== ydeN Uncharacterized sulfatase YdeN in Escherichia coli [P77318] ==

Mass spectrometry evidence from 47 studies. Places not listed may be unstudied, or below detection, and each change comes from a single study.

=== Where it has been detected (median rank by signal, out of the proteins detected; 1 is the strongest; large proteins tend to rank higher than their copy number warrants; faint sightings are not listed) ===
• cultured cells (Escherichia coli with Piromyces finnis): #420 of 1600 (1 study)
• cultured cells: #510 of 1900 (38 studies, middle half 340 to 790)
• biofilm: #1100 of 1800 (1 study)
• cultured cells (Escherichia coli with Escherichia phage hildybeyeler): #1300 of 2400 (1 study)
• cultured cells (Escherichia coli with Escherichia virus T7): #1800 of 2700 (1 study)

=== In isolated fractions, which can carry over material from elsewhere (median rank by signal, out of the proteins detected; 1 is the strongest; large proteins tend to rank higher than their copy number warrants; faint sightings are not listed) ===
• cultured cells, insoluble fraction: #440 of 1900 (1 study)

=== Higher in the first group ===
• L31 deletion vs wild type — Escherichia coli K-12 MG1655 cells — 1.7x (n=3)
• evolved K4Me1 vs K4e parental strain, during mevalonate production — engineered formatotrophic Escherichia coli K4 strains carrying the mevalonate pathway plasmid — 7.3x (n=4)
• evolved K4Me2 vs K4e parental strain, during mevalonate production — engineered formatotrophic Escherichia coli K4 strains carrying the mevalonate pathway plasmid — 7.9x (n=4)
• K4M* strain vs K4e parental strain — engineered formatotrophic Escherichia coli K4 strains — 6.6x (n=3)
• evolved K4Me1 vs K4e parental strain — engineered formatotrophic Escherichia coli K4 strains — 15x (n=3)
• evolved K4Me2 vs K4e parental strain — engineered formatotrophic Escherichia coli K4 strains — 18x (n=3)
• tolC ybjP double deletion vs wild type, stationary phase — Escherichia coli BW25113 cells grown in Mueller Hinton broth, stationary phase — 1.6x (n=3)

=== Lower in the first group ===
• dnaKJ deletion vs wild type — Escherichia coli MG1655 cells grown in LB — 4.5x (n=2)
• dnaKJ and lon deletion vs wild type — Escherichia coli MG1655 cells grown in LB — 2.6x (n=2)
• CP4-57 prophage deletion vs wild type, mid-log in LB — Escherichia coli BW25113 cultures — 1.6x (n=3)
• CP4-57 prophage deletion vs wild type, both with pMW118 vector — Escherichia coli BW25113 cultures carrying the pMW118 vector — 1.7x (n=3)
• CP4-57 prophage deletion vs wild type, mid-log in LB — Escherichia coli MG1655 cultures — 1.7x (n=3)
• periplasmic hGH production (Hbp signal peptide) vs empty vector — Escherichia coli W3110 Δrha cells carrying a rhamnose-inducible expression vector, grown in LB — quantified only in empty vector (n=3)
• periplasmic hGH production (PhoA signal peptide) vs empty vector — Escherichia coli W3110 Δrha cells carrying a rhamnose-inducible expression vector, grown in LB — quantified only in empty vector (n=3)
• nanopillar surface NW-850-5 vs smooth titanium control surface — Escherichia coli K12 cells recovered from titanium discs after 24 h — 1.6x (n=3)
• fur deletion vs wild type, anaerobic growth — Escherichia coli K-12 MG1655 cells grown in MOPS glucose minimal medium — 2.1x (n=3)
• 90 min outgrowth vs stationary phase (0 min) — Escherichia coli K-12 cells growing in LB — 2.6x (n=2)
• hfq deletion vs wild type — Escherichia coli K-12 MG1655 cells grown in Gutnick minimal medium and nitrogen-starved for 24 h — 1.8x (n=3)
• nitroxoline-resistant mutant M1 vs wild type — Escherichia coli ATCC 25922 grown to early stationary phase in Mueller-Hinton broth — 5x (n=4)
• nitroxoline-resistant mutant M7 vs wild type — Escherichia coli ATCC 25922 grown to early stationary phase in Mueller-Hinton broth — 1.7x (n=4)
• lon E240K suppressor vs rnpA49 parent, both at 30 C — Escherichia coli K-12 MG1655 cultures — 2.2x (n=2)
• lon E240K suppressor vs rnpA49 parent, both at 40 C — Escherichia coli K-12 MG1655 cultures — 2.1x (n=2)
• 5x rnpA49 amplification vs rnpA49 parent, both at 30 C — Escherichia coli K-12 MG1655 cultures — 1.9x (n=2)
• 5x rnpA49 amplification vs rnpA49 parent, both at 40 C — Escherichia coli K-12 MG1655 cultures — 1.8x (n=2)
• tusA deletion vs wild type — Escherichia coli BW25113 cells grown anaerobically in LB with nitrate — 1.9x (n=3)
• mnmA deletion vs wild type — Escherichia coli BW25113 cells grown anaerobically in LB with nitrate — 1.8x (n=3)
• 2,2'-dipyridyl (iron chelation) vs no chelator, in tusA deletion — Escherichia coli BW25113 cells grown anaerobically in LB with nitrate — 1.6x (n=3)
• corramycin (0.125x MIC) vs DMSO — Escherichia coli ATCC 25922 cells grown in LB to early stationary phase — 2.7x (n=4)

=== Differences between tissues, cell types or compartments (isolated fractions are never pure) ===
• Tris/Triton X-100-soluble fraction vs Tris-soluble fraction — Escherichia coli K-12 MG1655 cells grown in LB to early stationary phase — 1.6x higher (n=3)